== B3GNT5 (Lactosylceramide 1,3-N-acetyl-beta-D-glucosaminyltransferase), Homo sapiens ==

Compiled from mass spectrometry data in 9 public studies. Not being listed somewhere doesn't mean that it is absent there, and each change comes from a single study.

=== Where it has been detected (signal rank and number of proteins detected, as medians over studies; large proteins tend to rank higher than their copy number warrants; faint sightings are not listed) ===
* HFFF2 cells (Homo sapiens with Human betaherpesvirus 5) — #3900 of 6800 (1 study)
* NCI-H660 cells — #4700 of 9500 (1 study)

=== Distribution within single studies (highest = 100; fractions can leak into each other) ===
* BT-549 cells 100, HCC70 cells 66, HCC1954 cells 62, HCC1937 cells 56, down to LCC2 cells 36

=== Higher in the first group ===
* imatinib-resistant ImR vs parental K562, both drug-free, in human K562 chronic myeloid leukemia cells and their imatinib-resistant derivative ImR: 1.6× (n=4)
* squamous cell carcinoma vs adenocarcinoma, in early-stage non-small cell lung cancer tumours: 1.5× (n=32)
* large cell neuroendocrine carcinoma vs adenocarcinoma, in early-stage non-small cell lung cancer tumours: 1.6× (n=10)
* wheldone (1 µM, 24 h) vs DMSO, in human OVCAR3 ovarian cancer cells: 1.5× (n=3)
* PC3 prostate cancer cells vs benign RWPE-1 cells, both in MEM, in human PC3 prostate cancer cells vs human RWPE-1 benign prostate epithelial cells: quantified only in PC3 (n=3)
* compound T (48 h) vs DMSO, in human PC3 cells: 1.6× (n=3)

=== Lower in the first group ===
* 1000 nM PTN vs untreated, in human iPSC-derived microglia-like cells: 2.1× (n=4)

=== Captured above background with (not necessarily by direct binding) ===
* biotinylated glycoproteins vs non-biotinylated background, parental cells, in culture medium of human 293T cells: quantified only in PAR secretome (n=4)
* biotinylated glycoproteins vs non-biotinylated background, TECPR2 mutant cells, in culture medium of human 293T cells: quantified only in MUT secretome (n=4)